# Protein changes in human BE(2)-C neuroblastoma cells treated with DPI

Diphenyleneiodonium (DPI) inhibits flavin-containing enzymes, including NADPH oxidases and mitochondrial complex I. MYCN-amplified BE(2)-C neuroblastoma cells were treated with DPI at its IC50 for 24 h and compared with vehicle-treated cells.

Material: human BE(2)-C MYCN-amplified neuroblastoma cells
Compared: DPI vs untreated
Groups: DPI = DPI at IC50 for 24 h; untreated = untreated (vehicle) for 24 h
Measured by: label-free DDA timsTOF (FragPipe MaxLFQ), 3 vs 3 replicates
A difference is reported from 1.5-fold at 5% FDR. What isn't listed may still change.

Of 3312 proteins tested, 2 were higher and 4 lower in “DPI” than in “untreated”.

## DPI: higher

| Gene | Protein | Fold | q |
| --- | --- | --- | --- |
| UTP23 | rRNA-processing protein UTP23 homolog | 3.7-fold | 0.03 |
| HMGCR | 3-hydroxy-3-methylglutaryl-coenzyme A reductase | 2.8-fold | 0.02 |

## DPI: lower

| Symbol | Protein | Fold | q |
| --- | --- | --- | --- |
| NDUFS1 | NADH-ubiquinone oxidoreductase 75 kDa subunit, mitochondrial | 2.4-fold | 0.03 |
| NDUFS6 | NADH dehydrogenase [ubiquinone] iron-sulfur protein 6, mitochondrial | 1.9-fold | 0.03 |
| H1-2 | Histone H1.2 | 1.6-fold | 0.03 |
| TOP2A | DNA topoisomerase 2-alpha | 1.6-fold | 0.03 |

Few proteins change; two complex I subunits, NDUFS1 and NDUFS6, decrease, in line with DPI acting on complex I. HMG-CoA reductase, the rate-limiting enzyme of cholesterol synthesis, increases.